## Interactor of constitutive active ROPs 1 (ICR1), Arabidopsis thaliana

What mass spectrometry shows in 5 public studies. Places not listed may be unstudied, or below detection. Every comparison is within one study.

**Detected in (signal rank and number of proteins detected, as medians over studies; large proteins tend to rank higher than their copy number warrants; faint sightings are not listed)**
  whole plant [no. 3300 of 10000 (1 study)]
  seedling [no. 3200 of 6300 (2 studies, 2100 to 4300)]

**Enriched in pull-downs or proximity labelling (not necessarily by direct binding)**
  streptavidin pull-downs from 5-day-old Arabidopsis thaliana whole seedlings | TurboID-YFP-LTI6b pull-down vs no-bait background control, in Col-0 | quantified only in Col-0 LTI6b bait (n=3)
  streptavidin pull-downs from biotin-treated Col-0 seedlings expressing TurboID-YFP-LTI6b vs streptavidin pull-downs from biotin-treated Col-0 seedlings without TurboID construct | TurboID-YFP-LTI6b pull-down vs untagged Col-0 background | quantified only in LTI6b in Col-0 (n=3)
  streptavidin pull-downs from 7-day-old Arabidopsis thaliana seedlings expressing TurboID-Venus-ROP6 vs streptavidin pull-downs from 7-day-old Arabidopsis thaliana seedlings expressing TurboID-YFP | TurboID-ROP6 pull-down vs TurboID-YFP alone, both mock-treated | quantified only in ROP6 mock (n=3)
  streptavidin pull-downs from 7-day-old Arabidopsis thaliana seedlings expressing TurboID-Venus-ROP6 vs streptavidin pull-downs from 7-day-old Arabidopsis thaliana seedlings expressing TurboID-YFP | TurboID-ROP6 pull-down vs TurboID-YFP alone, both IAA-treated | quantified only in ROP6 IAA (n=3)